# Pycr1 – Pyrroline-5-carboxylate reductase in Rattus norvegicus [D3ZXI0]

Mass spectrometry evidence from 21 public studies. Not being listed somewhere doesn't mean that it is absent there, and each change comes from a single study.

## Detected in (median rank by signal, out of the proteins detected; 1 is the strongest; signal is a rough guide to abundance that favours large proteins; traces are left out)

- submandibular gland  #620 of 4700 (1 study)
- RCS cells  #930 of 3400 (1 study)
- prostate  #1100 of 3900 (1 study)
- cultured neuronal cells  #1800 of 6300 (1 study)
- INS-1 cells  #1900 of 5000 (1 study)
- cardiomyocyte-neuron co-culture  #1500 of 2500 (1 study)
- PC12 cells  #1800 of 3700 (2 studies, 1600 to 2000)
- astrocytes  #1900 of 3700 (1 study)
- bone marrow mesenchymal stromal cells  #2800 of 7300 (1 study)
- cortical neurons  #2500 of 4700 (1 study)
- R28 cells  #2700 of 4200 (1 study)
- trigeminal ganglion  #3100 of 4800 (1 study)
- heart primordium  #4500 of 7200 (1 study)
- neurointermediate lobe of pituitary  #5400 of 7800 (1 study)
- INS-1E cells  #6600 of 10000 (1 study)

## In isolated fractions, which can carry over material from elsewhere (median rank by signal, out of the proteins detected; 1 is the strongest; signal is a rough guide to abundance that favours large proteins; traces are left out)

- L6 myoblasts, membranes  #480 of 6200 (1 study)

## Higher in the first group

- angiotumoroids of primary rat breast tumor cells co-cultured with adipose-derived microvascular fragments in low-attachment culture vs spheroids of rat adipose-derived microvascular fragments grown in low-attachment culture; angiotumoroid (tumor cells plus microvascular fragments) vs microvascular fragment spheroid: 3.3x (n=4)
- rat INS-1E insulinoma cells; thapsigargin 200 nM (24 h) vs untreated: 2x (n=2)
- neonatal rat ventricular myocytes in culture; Tbx18 transduction vs GFP transduction: 1.4x (n=5)

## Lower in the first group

- membrane-enriched fraction of rat L6 myoblast cell line differentiated into myotubes; 3 days of differentiation vs undifferentiated myoblasts: 1.6x (n=3)
- membrane-enriched fraction of rat L6 myoblast cell line differentiated into myotubes; 7-day myotubes vs undifferentiated myoblasts: 1.8x (n=3)
- primary cells from DMBA-induced mammary tumours of female Wistar rats, expanded in culture; 3D spheroid culture vs 2D monolayer culture: 2.9x (n=5)

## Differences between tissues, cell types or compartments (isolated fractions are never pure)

- Rattus norvegicus INS-1E cells; membrane fraction vs total lysate: 2.1x higher (n=3)